**CHLRE_16g676850v5 – AAA+ ATPase domain-containing protein, Chlamydomonas reinhardtii**

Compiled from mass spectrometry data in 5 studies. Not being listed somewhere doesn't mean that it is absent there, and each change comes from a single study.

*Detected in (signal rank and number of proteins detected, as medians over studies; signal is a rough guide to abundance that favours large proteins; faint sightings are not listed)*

cultured cells	rank 4000 of 7100 (3 studies, 3200 to 4400)

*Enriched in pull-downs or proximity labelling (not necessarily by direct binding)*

anti-HA pull-downs from Chlamydomonas reinhardtii cells | HA-tagged uS3 pull-down (chloramphenicol) vs wild-type untagged control pull-down | quantified only in uS3 chloramphenicol (n=3)
anti-HA pull-downs of plastid ribosomes (uL5c-HA) from Chlamydomonas reinhardtii CC-1690 cells vs anti-HA pull-downs from Chlamydomonas reinhardtii CC-1690 cells without HA-tagged protein | uL5c-HA pull-down vs untagged control, both at 25 °C | quantified only in L5-HA 25C (n=3)
anti-HA pull-downs of plastid ribosomes (uL5c-HA) from Chlamydomonas reinhardtii CC-1690 cells vs anti-HA pull-downs from Chlamydomonas reinhardtii CC-1690 cells without HA-tagged protein | uL5c-HA pull-down vs untagged control, both after 15 min at 40 °C | quantified only in L5-HA 15 min heat (n=3)
anti-HA pull-downs of plastid ribosomes (uL5c-HA) from Chlamydomonas reinhardtii CC-1690 cells vs anti-HA pull-downs from Chlamydomonas reinhardtii CC-1690 cells without HA-tagged protein | uL5c-HA pull-down vs untagged control, both after 180 min at 40 °C | quantified only in L5-HA 180 min heat (n=3)